**Cytochrome c oxidase subunit 13, mitochondrial (COX13) in Saccharomyces cerevisiae**

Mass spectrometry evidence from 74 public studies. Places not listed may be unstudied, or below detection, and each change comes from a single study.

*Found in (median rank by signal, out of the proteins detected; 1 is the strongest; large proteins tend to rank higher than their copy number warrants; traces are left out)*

• colonies — no. 510 of 2500 (1 study)
• meiotic cells — no. 520 of 2600 (1 study)
• cultured cells — no. 920 of 3400 (59 studies, middle half 550 to 1400)
• yeast bread (Triticum aestivum with Saccharomyces cerevisiae) — no. 610 of 1400 (1 study)

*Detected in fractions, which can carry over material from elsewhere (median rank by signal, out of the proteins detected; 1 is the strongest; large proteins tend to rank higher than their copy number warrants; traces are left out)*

• cultured cells, mitochondria — no. 87 of 2600 (7 studies, 65 to 640)
• cultured cells, nucleus — no. 180 of 3300 (1 study)
• cultured cells, 1,000 g pellet — no. 430 of 3900 (1 study)
• cultured cells, 3,000 g pellet — no. 440 of 3900 (1 study)
• cultured cells, carbonate-washed membranes — no. 780 of 2900 (1 study)
• cultured cells, 6,000 g pellet — no. 1000 of 4000 (1 study)
• cultured cells, chromatin — no. 1100 of 4000 (1 study)

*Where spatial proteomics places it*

• mitochondrion — yeast cells

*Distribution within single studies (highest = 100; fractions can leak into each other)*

• fractions of cultured cells: carbonate-washed membranes 100, ER membranes, Rtn1 immunoisolation 72, crude membranes 46, whole 32
• fractions of cultured cells: 3,000 g pellet 100, 1,000 g pellet 99, 6,000 g pellet 29

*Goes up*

• wild-type Saccharomyces cerevisiae cells grown in SCD medium; tunicamycin (4 h) vs untreated: 1.6-fold (n=4)
• Saccharomyces cerevisiae cultures (total lysate); 42 °C for 30 min vs 25 °C: 12-fold (n=3)
• Saccharomyces cerevisiae chemostat cultures at dilution rate 0.2 per hour; nitrogen limitation (C/N 30) vs carbon limitation: 1.8-fold (n=2)
• Saccharomyces cerevisiae chemostat cultures at dilution rate 0.2 per hour; nitrogen limitation (C/N 50) vs carbon limitation: 1.7-fold (n=2)
• diploid wine yeast Saccharomyces cerevisiae cultures grown in the glycerol evolution medium (glycerol, phenylalanine, threonine); glycerol-evolved clones vs parental strain, grown in the glycerol evolution medium: 4.2-fold (n=3)
• Saccharomyces cerevisiae BY4741 yeast cells; spe1 deletion vs wild type, both under 6 h nitrogen starvation: 2-fold (n=4)
• Saccharomyces cerevisiae BY4741 cells; 2 h glycerol at 37°C vs glucose, wild type: 1.7-fold (n=4)
• Saccharomyces cerevisiae cells; ethanol vs glucose as carbon source, wild type: 12-fold (n=4)
• whole cells of Saccharomyces cerevisiae strain BY4741; oleate vs glucose as carbon source: 2.8-fold (n=4)
• mitochondria isolated from Saccharomyces cerevisiae YPH499 cells; 37 °C vs 23 °C in wild type: 1.6-fold (n=4)

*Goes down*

• Saccharomyces cerevisiae cells grown in synthetic complete glucose medium; ups1Δ vs wild type: 3.2-fold (n=4)
• Saccharomyces cerevisiae cells; 42 °C for 60 min vs 25 °C, Hsf1-depleted Msn2/4-deleted cells: 3.9-fold (n=3)
• Saccharomyces cerevisiae cells; 37 °C for 60 min vs 25 °C, Hsf1-depleted Msn2/4-deleted cells: 2.6-fold (n=3)
• Saccharomyces cerevisiae BY4741 yeast cells; GC7 vs no GC7, both in spe1 deletion under 6 h nitrogen starvation: 3.6-fold (n=4)
• Saccharomyces cerevisiae W303-derived yeast cells; pho81 deletion vs wild type, both under phosphate starvation: 2.6-fold (n=3)
• Saccharomyces cerevisiae W303-derived yeast cells; atg13 deletion vs wild type, both under nitrogen starvation: 1.7-fold (n=3)
• Saccharomyces cerevisiae W303-derived yeast cells; atg13 pho81 double deletion vs wild type, both under nitrogen starvation: 1.5-fold (n=3)
• whole-cell homogenate of Saccharomyces cerevisiae (strain SSY122) cells grown in SCD medium; 8 mM DTT (2 h) vs untreated: 5.9-fold (n=3)

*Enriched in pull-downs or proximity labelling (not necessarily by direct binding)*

• Protein A affinity purifications from Saccharomyces cerevisiae mitochondria; Mic60-PA pull-down vs untagged wild-type control: 4.4-fold (n=4)
• streptavidin pull-downs of biotinylated proteins from isolated mitochondria of Saccharomyces cerevisiae; intermembrane space APEX vs no APEX, wild type: quantified only in WT IMS-APEX (n=4)
• anti-HA immunoprecipitates from isolated mitochondria of Saccharomyces cerevisiae; Aim11-HA pull-down vs empty vector: quantified only in Aim11-HA (n=2)

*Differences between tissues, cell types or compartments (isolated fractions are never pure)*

• Saccharomyces cerevisiae cells expressing Elo3 bait grown in SCD complete medium; Elo3-isolated ER membranes vs whole cell lysate: 2.7-fold higher (n=3)
• Saccharomyces cerevisiae cells expressing Rtn1 bait grown in SCD complete medium; Rtn1-isolated ER membranes vs whole cell lysate: 2.4-fold higher (n=3)